At2g25605 (At2g25605), Arabidopsis thaliana [AT2G25605]

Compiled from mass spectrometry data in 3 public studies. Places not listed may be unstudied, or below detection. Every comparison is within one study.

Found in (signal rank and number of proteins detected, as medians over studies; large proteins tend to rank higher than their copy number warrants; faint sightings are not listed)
• seedling  rank 3200 of 6100 (1 study)
• whole plant  rank 5600 of 10000 (1 study)

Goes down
• Arabidopsis thaliana Col-0 plants | nitrogen starvation vs control with nitrogen | quantified only in control (n=4)